**Wipi1 (WD repeat domain phosphoinositide-interacting protein 1), Mus musculus**

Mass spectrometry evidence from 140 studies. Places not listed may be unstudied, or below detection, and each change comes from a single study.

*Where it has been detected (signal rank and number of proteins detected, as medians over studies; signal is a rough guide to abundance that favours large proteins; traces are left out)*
  nucleus pulposus  no. 1200 of 4300 (1 study)
  calvarial osteoblasts  no. 1400 of 4800 (1 study)
  reticulocytes  no. 1200 of 2700 (1 study)
  lens  no. 1400 of 3100 (2 studies, 1200 to 1600)
  muscle stem cells  no. 2200 of 6900 (1 study)
  retina  no. 2300 of 6700 (4 studies, 2100 to 3200)
  lens fiber cells  no. 1400 of 2300 (1 study)
  lung neutrophils  no. 1900 of 3800 (1 study)
  bone marrow neutrophils  no. 2000 of 3800 (2 studies, 1700 to 2300)
  sciatic nerve  no. 2700 of 6700 (4 studies, 1800 to 3800)
  pancreatic islets  no. 2800 of 7200 (4 studies, 2500 to 4000)
  cardiomyocytes  no. 2500 of 5800 (2 studies, 1800 to 3300)
  C2C12 cells  no. 2700 of 6100 (2 studies, 720 to 4700)
  C2C12 myotubes  no. 2100 of 3800 (3 studies, 1600 to 3100)
  heart  no. 2400 of 4700 (12 studies, middle half 1900 to 2600)
  neural retina  no. 2700 of 6200 (2 studies, 2100 to 3400)
  visceral adipose tissue  no. 2800 of 6300 (2 studies, 1900 to 3600)
  heart left ventricle  no. 2500 of 5000 (3 studies, 1800 to 3100)
  left atrium  no. 2500 of 5300 (2 studies, 2400 to 2700)
  soleus muscle  no. 2400 of 4800 (5 studies, 1700 to 3500)
  heart infarct border zone  no. 1900 of 2900 (1 study)
  primary myoblasts  no. 2800 of 6000 (1 study)
  skeletal muscle  no. 2300 of 4100 (6 studies, 720 to 3000)
  right atrium  no. 2700 of 5500 (2 studies, 2600 to 2800)
  subcutaneous adipose tissue  no. 2900 of 6200 (2 studies, 2200 to 3500)
  tibialis anterior muscle  no. 1900 of 2800 (1 study)
  right ventricle  no. 2600 of 4900 (3 studies, 2300 to 2700)
  pericytes  no. 2700 of 5000 (1 study)
  left ventricle  no. 2700 of 4900 (4 studies, 2400 to 2800)
  tenocytes  no. 3000 of 6200 (1 study)
  spinal cord stem cell cultures  no. 3400 of 7700 (1 study)
  ovary  no. 3200 of 6900 (2 studies, 2400 to 3900)
  testis  no. 3800 of 9500 (2 studies, 3200 to 4300)
  MIN6 cells  no. 2900 of 5600 (2 studies, 1400 to 4400)
  lung  no. 3300 of 7000 (5 studies, 3100 to 4300)
  fibroblasts  no. 3500 of 7900 (1 study)
  NSC-34 cells  no. 3200 of 6300 (1 study)
  stomach  no. 3600 of 7700 (2 studies, 3500 to 3700)
  quadriceps muscle  no. 2600 of 4000 (1 study)
  gonadal adipose tissue  no. 3400 of 6400 (1 study)
  diaphragm  no. 3500 of 6100 (1 study)
  cerebellum  no. 3500 of 6200 (2 studies, 2500 to 4500)
  epididymal white adipose tissue  no. 3500 of 6100 (2 studies, 2900 to 4100)
  astrocytes  no. 3600 of 6200 (1 study)
  colon  no. 4300 of 8800 (1 study)
  podocytes  no. 4000 of 7400 (1 study)
  cortical astrocytes  no. 3800 of 6500 (1 study)
  thoracic aorta  no. 4200 of 7900 (1 study)
  AML12 cells  no. 3600 of 5800 (2 studies, 2700 to 4500)
  NIH-3T3 cells  no. 3900 of 6800 (3 studies, 3000 to 4500)
  bone marrow  no. 4200 of 7600 (2 studies, 2300 to 6000)
  spleen  no. 4200 of 7500 (3 studies, 3600 to 6000)
  iKras PDAC cells  no. 3400 of 5100 (1 study)
  cortex  no. 4100 of 6700 (1 study)
  brain  no. 4400 of 7600 (7 studies, 2600 to 5800)
  hypothalamus  no. 4200 of 6700 (2 studies, 4100 to 4200)
  ML-1 cells  no. 4300 of 7000 (1 study)
  kidney  no. 4500 of 7700 (6 studies, 3200 to 5500)
  spinal cord  no. 4300 of 6900 (1 study)
  LLC cells  no. 3800 of 5500 (1 study)
  liver  no. 4300 of 7000 (9 studies, middle half 3200 to 4500)
  embryonic fibroblasts  no. 4300 of 6900 (8 studies, middle half 4000 to 4500)
  bone marrow-derived macrophages  no. 4100 of 6100 (1 study)
  striatum  no. 4600 of 7800 (3 studies, 4500 to 5800)
  CD8+ T cells  no. 4600 of 7700 (1 study)
  dorsal root ganglion  no. 5000 of 8800 (2 studies, 4700 to 5300)
  subcutaneous white adipose tissue  no. 4200 of 6100 (3 studies, 2700 to 5000)
  B16-F10 cells  no. 4600 of 7400 (1 study)
  forebrain  no. 4700 of 7600 (1 study)
  liver sinusoidal endothelial cells  no. 4400 of 6500 (1 study)
  brown adipose tissue  no. 5000 of 7900 (1 study)
  hippocampus  no. 5100 of 7600 (2 studies, 4300 to 5800)
  large intestine  no. 5000 of 7300 (1 study)
  cerebral cortex  no. 5800 of 8600 (1 study)
  thalamus  no. 6000 of 8800 (1 study)
  glomeruli  no. 6700 of 9700 (1 study)

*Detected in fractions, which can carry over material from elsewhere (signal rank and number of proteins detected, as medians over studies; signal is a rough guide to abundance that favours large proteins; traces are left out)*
  heart left ventricle, soluble fraction  no. 1000 of 5500 (1 study)

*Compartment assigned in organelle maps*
  cytoplasm  liver

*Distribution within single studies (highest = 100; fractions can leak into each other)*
  skeletal muscle 100, heart 51, lung 16, bone marrow 13, down to large intestine 7

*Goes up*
  brain of C57BL/6J mice | 4 weeks vs 1 week of age | 1.8× (n=9)
  mouse EPP2 pancreatic cancer cells with doxycycline-induced Cas9 | Elp3 knockout vs control, both with 50 nM rapamycin | 1.5× (n=5)
  mouse EPP2 pancreatic cancer cells with doxycycline-induced Cas9 | 50 nM rapamycin (40 h) vs DMSO in Ctu1 knockout cells | 1.7× (n=5)
  mouse EPP2 pancreatic cancer cells with doxycycline-induced Cas9 | 50 nM rapamycin (40 h) vs DMSO in Elp3 knockout cells | 1.7× (n=5)
  cultured mouse keratinocytes co-cultured with dermal fibroblasts | Foxn1 overexpression vs GFP control, both in normoxia | 2×
  cultured mouse keratinocytes co-cultured with dermal fibroblasts | Foxn1 overexpression vs GFP control, both in hypoxia | 1.7×
  livers of adult female mice after 24 h fasting | hepatocyte Tsc1 knockout vs wild type | 1.5× (n=4)
  liver of adult male CD2F1 mice | C26 tumour-bearing cachexia vs PBS control, both vehicle-treated | 1.5× (n=4)
  mouse NIH-3T3 fibroblasts | valinomycin vs vehicle | quantified only in Valinomycin (n=3)
  pancreatic islets of female mice | beta-cell Vps41 knockout vs floxed control | 1.7× (n=3)
  sorted male germ cells from mouse testis | round spermatids vs late diplotene spermatocytes | 3.4× (n=3)
  visceral white adipose tissue of adult male C57BL/6 mice | high-fat diet in low responders vs control diet | 1.5× (n=6)

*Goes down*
  membrane fraction of bone marrow cells from INR leukemic mice co-cultured with bone marrow endothelial cells | Compound 27 Elovl1 inhibitor (7 days) vs vehicle | 1.9× (n=3)
  mouse embryonic fibroblasts and early iPSC colonies during reprogramming with Yamanaka factors | CYLD-deficient vs wild-type, day 4 of reprogramming | 2.2× (n=3)
  heart tissue of mice | heterozygous Chchd10 mutant knock-in vs wild type | 1.4× (n=4)
  intestinal epithelial cells isolated from the colon of mice | wild-type Citrobacter rodentium infection vs uninfected | 1.5× (n=2)
  pancreas of mice | cerulein-induced acute pancreatitis vs sham | 1.9× (n=6)
  sciatic nerve of C57BL/6J mice | 14-week-old vs 4-week-old females | 1.5× (n=3)
  spleen of C57BL/6J mice | 4 weeks vs 1 week of age | 2.1× (n=10)
  spleen of C57BL/6J mice | 8 weeks vs 4 weeks of age | 1.8× (n=10)